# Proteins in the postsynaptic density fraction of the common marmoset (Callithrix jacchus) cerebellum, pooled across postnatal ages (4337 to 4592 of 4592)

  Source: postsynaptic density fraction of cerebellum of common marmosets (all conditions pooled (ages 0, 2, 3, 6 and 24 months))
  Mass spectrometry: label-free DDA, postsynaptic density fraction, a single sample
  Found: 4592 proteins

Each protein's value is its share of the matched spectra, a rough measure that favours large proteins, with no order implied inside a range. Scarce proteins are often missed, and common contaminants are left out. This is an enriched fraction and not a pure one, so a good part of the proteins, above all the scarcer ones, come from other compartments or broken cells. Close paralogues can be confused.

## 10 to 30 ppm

| gene or accession | protein name |
| --- | --- |
| gi296193124 | RNA-binding protein 27 isoform X1 |
| gi296193255 | pre-mRNA-splicing factor RBM22 |
| gi296196164 | stearoyl-CoA desaturase 5 |
| gi296198035 | peptidyl-prolyl cis-trans isomerase-like 1 |
| gi296200303 | crooked neck-like protein 1 |
| gi296200426 | regulation of nuclear pre-mRNA domain-containing protein 1B isoform X1 |
| gi296201215 | zinc phosphodiesterase ELAC protein 2 isoform X2 |
| gi296202726 | neurogenic differentiation factor 2 |
| gi296203535 | calcium uptake protein 2, mitochondrial |
| gi296203576 | nucleoporin p58/p45 |
| gi296204975 | metalloreductase STEAP3 isoform X1 |
| gi296205121 | tomoregulin-2 |
| gi296205865 | retinal rod rhodopsin-sensitive cGMP 3',5'-cyclic phosphodiesterase subunit delta isoform X1 |
| gi296206804 | msx2-interacting protein isoform X1 |
| gi296209922 | nicotinamide phosphoribosyltransferase |
| gi296220575 | receptor expression-enhancing protein 3 |
| gi532451233 | laminin subunit beta-2 precursor |
| gi532516746 | medium-chain specific acyl-CoA dehydrogenase, mitochondrial isoform a precursor |
| gi532517248 | F-box/LRR-repeat protein 18 |
| gi532522126 | guanine nucleotide exchange factor VAV2 isoform 1 |
| gi532523558 | uncharacterized protein KIAA0930 isoform b |
| gi675636310 | chromosome alignment-maintaining phosphoprotein 1 |
| gi675638558 | SH2 domain-containing adapter protein B |
| gi675639418 | angiopoietin-related protein 2 |
| gi675639905 | general transcription factor 3C polypeptide 5 isoform X1 |
| gi675645785 | occludin |
| gi675649375 | pre-mRNA 3'-end-processing factor FIP1 isoform X1 |
| gi675650388 | regulator of G-protein signaling 12 |
| gi675657670 | rap1 GTPase-activating protein 2 isoform X1 |
| gi675657742 | pigment epithelium-derived factor |
| gi675659841 | GPI transamidase component PIG-S isoform X1 |
| gi675664628 | transmembrane protein 177 |
| gi675671358 | rho GTPase-activating protein 29 isoform X1 |
| gi675674102 | RNA-binding protein 33 |
| gi675676501 | microsomal glutathione S-transferase 1 isoform X1 |
| gi675702496 | LOW QUALITY PROTEIN: E3 ubiquitin-protein ligase synoviolin |
| gi675711218 | protein RRP5 homolog isoform X1 |
| gi675721441 | centrosomal protein of 68 kDa isoform X1 |
| gi675728377 | 5'-nucleotidase domain-containing protein 2 isoform X1 |
| gi675731705 | complex I assembly factor TIMMDC1, mitochondrial isoform X1 |
| gi675738098 | structural maintenance of chromosomes protein 4 isoform X1 |
| gi675745409 | E3 ubiquitin-protein ligase RING2 isoform X2 |
| gi675761730 | transmembrane protein 145 |

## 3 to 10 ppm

| id | description |
| --- | --- |
| gi1060932793 | inactive phospholipid phosphatase 7 |
| gi1060934402 | transmembrane protein 2 |
| gi1060934595 | tyrosine-protein kinase JAK2 isoform X1 |
| gi1060934748 | HAUS augmin-like complex subunit 6 |
| gi1060935954 | putative methyltransferase C9orf114 homolog isoform X1 |
| gi1060936347 | LOW QUALITY PROTEIN: G-protein-signaling modulator 1 |
| gi1060937231 | thioredoxin, mitochondrial |
| gi1060937623 | pannexin-2 isoform X1 |
| gi1060937664 | LOW QUALITY PROTEIN: lipase maturation factor 2 |
| gi1060937731 | protein FAM63B |
| gi1060940173 | LOW QUALITY PROTEIN: translation initiation factor eIF-2B subunit beta |
| gi1060940574 | LOW QUALITY PROTEIN: cholesterol 24-hydroxylase |
| gi1060942237 | ras-related protein Rab-30 isoform X1 |
| gi1060942503 | cGMP-dependent 3',5'-cyclic phosphodiesterase |
| gi1060944069 | LOW QUALITY PROTEIN: autophagy-related protein 2 homolog A |
| gi1060944144 | pecanex-like protein 3 |
| gi1060944474 | LOW QUALITY PROTEIN: oxysterol-binding protein-related protein 5 |
| gi1060944794 | sodium- and chloride-dependent glycine transporter 2 |
| gi1060947232 | phosphatidylinositol 3,4,5-trisphosphate 3-phosphatase and dual-specificity protein phosphatase PTEN |
| gi1060948645 | fibroblast growth factor receptor 2 |
| gi1060948895 | haloacid dehalogenase-like hydrolase domain-containing protein 2 |
| gi1060949041 | transcription factor 4 isoform X1 |
| gi1060950021 | tumor suppressor candidate 3 isoform X1 |
| gi1060951723 | leucine-rich repeat transmembrane neuronal protein 4 isoform X1 |
| gi1060951998 | aftiphilin isoform X1 |
| gi1060954516 | LOW QUALITY PROTEIN: signal peptidase complex subunit 1 |
| gi1060955804 | centrosomal protein of 97 kDa isoform X1 |
| gi1060957854 | muscleblind-like protein 1 isoform X1 |
| gi1060958793 | trafficking kinesin-binding protein 1 isoform X1 |
| gi1060960032 | cingulin |
| gi1060960046 | CUGBP Elav-like family member 3 |
| gi1060961711 | synaptosomal-associated protein 47 |
| gi1060961746 | LOW QUALITY PROTEIN: obscurin |
| gi1060962615 | actin-like protein 6B isoform X1 |
| gi1060969161 | LOW QUALITY PROTEIN: collagen alpha-1(XVIII) chain |
| gi1060969801 | interferon-induced GTP-binding protein Mx1 isoform X1 |
| gi1060971400 | LOW QUALITY PROTEIN: protein shisa-7, partial |
| gi1060972821 | LOW QUALITY PROTEIN: splicing factor, arginine/serine-rich 19 |
| gi1060974725 | U6 snRNA-associated Sm-like protein LSm7 |
| gi1060974890 | LOW QUALITY PROTEIN: rho guanine nucleotide exchange factor 18 |
| gi1060981769 | centrosomal protein of 135 kDa isoform X1 |
| gi1060982700 | protein FAM184B isoform X1 |
| gi1060988238 | nuclear receptor coactivator 7 isoform X1 |
| gi1060988997 | LOW QUALITY PROTEIN: SAM and SH3 domain-containing protein 1 |
| gi1060989312 | LOW QUALITY PROTEIN: AT-rich interactive domain-containing protein 1B |
| gi1060994377 | tax1-binding protein 3 |
| gi1060995505 | next to BRCA1 gene 1 protein |
| gi1060995795 | nuclear receptor corepressor 1 |
| gi1060996517 | dehydrogenase/reductase SDR family member 11 isoform X1 |
| gi1060997603 | vascular endothelial zinc finger 1 isoform X1 |
| gi1061000828 | replication factor C subunit 3 |
| gi1061003709 | integral membrane protein GPR155 isoform X1 |
| gi1061007573 | D-2-hydroxyglutarate dehydrogenase, mitochondrial isoform X1 |
| gi1061010057 | LOW QUALITY PROTEIN: uncharacterized protein KIAA2013 homolog |
| gi1061010317 | LOW QUALITY PROTEIN: complement C1q subcomponent subunit B |
| gi1061012226 | 15 kDa selenoprotein isoform X1 |
| gi1061016059 | mRNA-decapping enzyme 1B |
| gi1061016202 | zinc finger protein 384 isoform X5 |
| gi1061016674 | spermatogenesis-associated serine-rich protein 2 isoform X1 |
| gi1061017455 | KRR1 small subunit processome component homolog isoform X1 |
| gi1061017463 | LOW QUALITY PROTEIN: pleckstrin homology-like domain family A member 1 |
| gi1061018209 | 2'-5'-oligoadenylate synthase 2 isoform X1 |
| gi1061020536 | solute carrier family 25 member 53 |
| gi1061021030 | LOW QUALITY PROTEIN: FERM and PDZ domain-containing protein 3 |
| gi1061021272 | pseudopodium-enriched atypical kinase 1 |
| gi296188905 | LOW QUALITY PROTEIN: zinc finger protein ZIC 2 |
| gi296188950 | ephrin-B2 |
| gi296189052 | protein sprouty homolog 2 |
| gi296189731 | retinal dehydrogenase 1 |
| gi296191030 | tyrosine-protein kinase ABL1 |
| gi296191227 | suppressor APC domain-containing protein 2 |
| gi296191281 | LOW QUALITY PROTEIN: patatin-like phospholipase domain-containing protein 7 |
| gi296191300 | cat eye syndrome critical region protein 5 |
| gi296191422 | stromal cell-derived factor 2-like protein 1 |
| gi296194083 | leucyl-cystinyl aminopeptidase isoform X1 |
| gi296194453 | neurolysin, mitochondrial isoform X1 |
| gi296195472 | OTU domain-containing protein 4 isoform X1 |
| gi296195537 | ras-related protein Rab-33B |
| gi296195539 | N-alpha-acetyltransferase 15, NatA auxiliary subunit isoform X1 |
| gi296196271 | protein SDA1 homolog isoform X1 |
| gi296196458 | ephrin type-A receptor 5 isoform X1 |
| gi296196475 | insulin-like growth factor-binding protein 7 |
| gi296198261 | DNA-directed RNA polymerases I and III subunit RPAC1 isoform X1 |
| gi296198498 | KH domain-containing, RNA-binding, signal transduction-associated protein 2 isoform X1 |
| gi296200484 | intraflagellar transport protein 52 homolog |
| gi296200897 | pancreatic progenitor cell differentiation and proliferation factor |
| gi296202166 | TNF receptor-associated factor 4 |
| gi296202312 | sperm-associated antigen 7 isoform X1 |
| gi296203395 | Fanconi anemia core complex-associated protein 100 isoform X1 |
| gi296203574 | myotubularin-related protein 6 isoform X1 |
| gi296203645 | katanin p60 ATPase-containing subunit A-like 1 isoform X1 |
| gi296205026 | MKI67 FHA domain-interacting nucleolar phosphoprotein |
| gi296205097 | signal transducer and activator of transcription 1-alpha/beta |
| gi296205154 | coenzyme Q-binding protein COQ10 homolog B, mitochondrial isoform X1 |
| gi296209297 | protein phosphatase 1 regulatory subunit 17 isoform X1 |
| gi296209464 | nucleoporin-like protein 2 isoform X1 |
| gi296210471 | LOW QUALITY PROTEIN: uncharacterized aarF domain-containing protein kinase 2 |
| gi296211136 | protein C12orf4 homolog |
| gi296211697 | sodium channel protein type 8 subunit alpha isoform X2 |
| gi296211818 | prefoldin subunit 5 isoform X1 |
| gi296213736 | LOW QUALITY PROTEIN: tyrosine-protein phosphatase non-receptor type 9 |
| gi296216802 | mediator of RNA polymerase II transcription subunit 17 |
| gi296221641 | mitochondrial peptide methionine sulfoxide reductase isoform X1 |
| gi296224459 | neuroblastoma-amplified sequence |
| gi296227657 | SLIT and NTRK-like protein 3 |
| gi296228422 | eukaryotic translation initiation factor 1b |
| gi296228543 | LIX1-like protein |
| gi296229854 | nucleoside diphosphate kinase 7 isoform X1 |
| gi296230262 | inositol-trisphosphate 3-kinase B |
| gi296231118 | Bardet-Biedl syndrome 2 protein isoform X1 |
| gi296233105 | atherin, partial |
| gi296233516 | SUMO-activating enzyme subunit 2 |
| gi296234205 | SUMO-activating enzyme subunit 1 isoform X1 |
| gi296236382 | palmitoyltransferase ZDHHC9 |
| gi390457753 | spindlin-1 |
| gi390460425 | ankyrin repeat domain-containing protein 50 |
| gi390461683 | inactive tyrosine-protein kinase 7 |
| gi390463055 | vacuolar protein-sorting-associated protein 25 |
| gi390466601 | tax1-binding protein 1 isoform X1 |
| gi390466857 | laminin subunit beta-1 |
| gi390467913 | nuclear protein MDM1 isoform X1 |
| gi390469027 | gem-associated protein 2 isoform X1 |
| gi390471289 | LOW QUALITY PROTEIN: meiosis arrest female protein 1 |
| gi390474397 | homeobox protein Meis1 isoform X1 |
| gi390480679 | uncharacterized protein C12orf43 isoform X1 |
| gi532213153 | nidogen-1 precursor |
| gi532215471 | tensin-like C1 domain-containing phosphatase isoform 2 |
| gi532218171 | non-receptor tyrosine-protein kinase TYK2 |
| gi532274746 | immunoglobulin superfamily containing leucine-rich repeat protein 2 precursor |
| gi532278352 | CD99 antigen-like protein 2 isoform 5 precursor |
| gi532282488 | zinc finger protein ZIC 4 isoform 1 precursor |
| gi532290974 | caskin-2 isoform a |
| gi532328485 | Golgin subfamily A member 5 |
| gi532328515 | protein FAM5C precursor |
| gi532328943 | carboxyl-terminal PDZ ligand of neuronal nitric oxide synthase protein isoform 1 |
| gi532331757 | 1-acyl-sn-glycerol-3-phosphate acyltransferase gamma |
| gi532332661 | copine-6 |
| gi532439383 | serine/threonine-protein phosphatase 6 regulatory subunit 1 |
| gi532440071 | 3-oxoacyl-[acyl-carrier-protein] synthase, mitochondrial isoform 1 precursor |
| gi532443641 | sphingosine kinase 2 isoform a |
| gi532502563 | nuclear encoded mitochondrial protein C21orf2 isoform 2 |
| gi532503844 | 28S ribosomal protein S30, mitochondrial |
| gi532504556 | deoxyuridine 5'-triphosphate nucleotidohydrolase, mitochondrial isoform 1 precursor |
| gi532508498 | metal transporter CNNM2 isoform 1 |
| gi532508730 | tropomyosin beta chain isoform 2 |
| gi532509004 | sentrin-specific protease 3 |
| gi532509030 | low-density lipoprotein receptor-related protein 4 precursor |
| gi532509344 | seizure 6-like protein isoform 1 precursor |
| gi532509605 | cadherin-10 preproprotein |
| gi532509826 | myb-binding protein 1A isoform 2 |
| gi532510174 | uncharacterized protein C19orf43 |
| gi532511354 | transcription factor p65 isoform 1 |
| gi532512310 | integrator complex subunit 1 |
| gi532514014 | pleckstrin homology domain-containing family G member 5 isoform e |
| gi532514718 | RRP12-like protein isoform 1 |
| gi532515070 | H(+)/Cl(-) exchange transporter 7 isoform a |
| gi532515096 | beta-1,4 N-acetylgalactosaminyltransferase 1 precursor |
| gi532519450 | DNA (cytosine-5)-methyltransferase 1 isoform b |
| gi532520868 | serine/threonine-protein kinase ULK1 |
| gi532522300 | voltage-gated potassium channel subunit beta-3 |
| gi532523656 | ras-related protein Rap-2b |
| gi532524314 | spermatogenesis-associated protein 2 |
| gi627761032 | RANBP2, partial |
| gi675636550 | protocadherin-17 isoform X1 |
| gi675640943 | THO complex subunit 5 homolog isoform X1 |
| gi675648510 | PDZ and LIM domain protein 5 isoform X1 |
| gi675649926 | recombining binding protein suppressor of hairless isoform X1 |
| gi675650237 | LOW QUALITY PROTEIN: janus kinase and microtubule-interacting protein 1 |
| gi675650916 | magnesium transporter MRS2 homolog, mitochondrial |
| gi675651202 | TBC1 domain family member 7 isoform X1 |
| gi675651966 | chloride intracellular channel protein 1 |
| gi675652830 | transmembrane protein 151B |
| gi675653419 | NADP-dependent malic enzyme |
| gi675656227 | O-acetyl-ADP-ribose deacetylase MACROD2 |
| gi675656938 | cadherin-22 |
| gi675657062 | NFX1-type zinc finger-containing protein 1 |
| gi675657605 | glyoxalase domain-containing protein 4 isoform X1 |
| gi675661610 | LOW QUALITY PROTEIN: E3 ubiquitin-protein ligase RNF213 |
| gi675661726 | tether containing UBX domain for GLUT4 isoform X3 |
| gi675663914 | peptidyl-prolyl cis-trans isomerase G |
| gi675664765 | small membrane A-kinase anchor protein |
| gi675666340 | ADP-ribosylation factor-like protein 4C |
| gi675671126 | serine/threonine-protein kinase N2 isoform X1 |
| gi675671664 | striatin-interacting protein 1 isoform X1 |
| gi675680176 | protein canopy homolog 2 |
| gi675686608 | gamma-tubulin complex component 4 isoform X1 |
| gi675688277 | purine nucleoside phosphorylase isoform X1 |
| gi675689068 | geranylgeranyl transferase type-2 subunit alpha isoform X1 |
| gi675689145 | cathepsin G |
| gi675689419 | iron-sulfur protein NUBPL isoform X1 |
| gi675690281 | N-alpha-acetyltransferase 30 |
| gi675690612 | A-kinase anchor protein 5 |
| gi675692604 | echinoderm microtubule-associated protein-like 1 isoform X1 |
| gi675701646 | LOW QUALITY PROTEIN: fatty acid desaturase 1 |
| gi675701905 | transmembrane protein 223 |
| gi675706162 | pyridoxal-dependent decarboxylase domain-containing protein 1 isoform X1 |
| gi675707076 | SH2B adapter protein 1 isoform X1 |
| gi675721081 | protein FAM136A |
| gi675722223 | DNA mismatch repair protein Msh2 |
| gi675723187 | zinc transporter 6 isoform X1 |
| gi675728162 | U3 small nucleolar RNA-interacting protein 2 |
| gi675738785 | LOW QUALITY PROTEIN: TSC22 domain family protein 2 |
| gi675738899 | helicase-like transcription factor isoform X1 |
| gi675739565 | ephrin type-B receptor 1 |
| gi675742818 | DNA-binding protein RFX5 |
| gi675744963 | ubiquitin-fold modifier-conjugating enzyme 1 |
| gi675748075 | epoxide hydrolase 1 |
| gi675750161 | RAC-gamma serine/threonine-protein kinase isoform X1 |
| gi675754837 | H/ACA ribonucleoprotein complex subunit 3 |
| gi675756530 | thimet oligopeptidase |
| gi675758504 | protein KRI1 homolog |
| gi675766809 | WD repeat domain phosphoinositide-interacting protein 4 isoform X1 |
| gi675770883 | plexin-B3 isoform X1 |